== Mus musculus Pde10a (cAMP and cAMP-inhibited cGMP 3',5'-cyclic phosphodiesterase 10A) ==

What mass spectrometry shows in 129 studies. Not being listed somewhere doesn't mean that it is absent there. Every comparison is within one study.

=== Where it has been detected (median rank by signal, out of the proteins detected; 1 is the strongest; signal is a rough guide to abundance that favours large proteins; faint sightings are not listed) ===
- caudate putamen | rank 200 of 1500 (1 study)
- striatum | rank 440 of 4700 (11 studies, middle half 290 to 630)
- ventral mesencephalon | rank 360 of 1500 (1 study)
- nucleus accumbens | rank 440 of 1700 (4 studies, 330 to 620)
- corpus callosum | rank 1200 of 5100 (2 studies, 680 to 1700)
- frontal cortex | rank 1400 of 5400 (2 studies, 1300 to 1600)
- brain | rank 1400 of 5100 (37 studies, middle half 1000 to 1800)
- medial forebrain bundle | rank 810 of 1500 (1 study)
- cerebral cortex | rank 1700 of 6600 (9 studies, middle half 1200 to 2600)
- dentate gyrus | rank 1700 of 4700 (1 study)
- sperm | rank 1600 of 4200 (3 studies, 1600 to 2700)
- cortex | rank 1700 of 4200 (3 studies, 920 to 3700)
- ventral tegmental area | rank 1600 of 3200 (1 study)
- thalamus | rank 2600 of 8800 (1 study)
- primary neurons | rank 2800 of 9200 (1 study)
- hippocampal neurons | rank 2900 of 8000 (1 study)
- cortical neurons (Mus musculus with West Nile virus) | rank 2300 of 4800 (1 study)
- cortical neurons | rank 2600 of 6000 (5 studies, 2100 to 3500)
- round spermatids | rank 3100 of 7000 (1 study)
- testis | rank 3200 of 6800 (2 studies, 3100 to 3200)
- forebrain excitatory neurons | rank 2600 of 4700 (1 study)
- cerebellum | rank 3200 of 6600 (3 studies, 2400 to 3800)
- forebrain | rank 3500 of 7600 (1 study)
- midbrain | rank 2900 of 5100 (1 study)
- cultured hippocampal neurons | rank 2800 of 4400 (1 study)
- hippocampus | rank 3100 of 5300 (23 studies, middle half 1700 to 3500)
- hypothalamus | rank 3700 of 6700 (4 studies, 3000 to 3900)
- retina | rank 3900 of 5800 (1 study)
- liver sinusoidal endothelial cells | rank 4500 of 6500 (1 study)
- MIN6 cells | rank 5200 of 8300 (1 study)

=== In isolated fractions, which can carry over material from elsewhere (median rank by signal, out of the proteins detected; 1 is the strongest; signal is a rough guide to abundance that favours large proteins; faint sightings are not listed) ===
- striatum synaptosomes, synaptosomes | rank 140 of 2500 (1 study)
- striatum, extracellular vesicles | rank 110 of 790 (1 study)
- forebrain, integral membranes | rank 180 of 1900 (1 study)
- striatum, synaptosomes | rank 270 of 4300 (2 studies, 160 to 390)
- striatum, synaptic membranes | rank 300 of 2700 (2 studies, 300 to 310)
- brain, extracellular vesicles | rank 530 of 2900 (2 studies, 510 to 550)
- hippocampus, autophagic vesicles | rank 430 of 1800 (1 study)
- cerebral cortex, synaptoneurosomes | rank 940 of 8600 (1 study)
- brain, membranes | rank 740 of 3900 (3 studies, 320 to 1300)
- brain, synaptic vesicles | rank 690 of 3100 (1 study)
- synaptosomes | rank 840 of 3000 (1 study)
- cerebral cortex, synaptosomes | rank 1300 of 6400 (2 studies, 740 to 1800)

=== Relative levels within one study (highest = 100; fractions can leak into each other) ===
- hippocampus 100, cerebral cortex 58, cerebellum 48
- brain 100, liver 17, kidney 13
- striatum 100, frontal cortex 52, tectum 40, olfactory bulb 40, down to cerebellum 7

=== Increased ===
- E15.5 vs E14 [neocortex lysate of CD-1 mice]: quantified only in E15.5 (n=3)
- early diplotene vs late pachytene spermatocytes [sorted male germ cells from mouse testis]: 2.5x (n=3)

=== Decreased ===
- R6/2 vs non-carrier, both with astrocyte-targeted ZFP [striatum of mice]: quantified only in Astrocyte ZFP wild-type striatum (n=3)
- Mov10l1 conditional knockout vs littermate control [testes of adult mice]: 1.9x (n=5)

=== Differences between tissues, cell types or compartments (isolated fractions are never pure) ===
- brain capillary fraction vs whole brain lysate [Mus musculus]: 5.5x lower (n=4)
- isolated brain endothelial cells vs full brain tissue [Mus musculus]: 72x lower (n=4)
- cerebellum vs frontal cortex [Mus musculus]: 6.4x lower (n=8)
- cranial vs spinal motor neurons, both untreated at 0 h [Mus musculus]: 1.8x lower (n=2)
- kidney vs brain [Mus musculus]: 7.6x lower (n=2)
- liver vs brain [Mus musculus]: 3.7x lower (n=2)
- liver vs brain [Mus musculus]: 5.9x lower (n=2)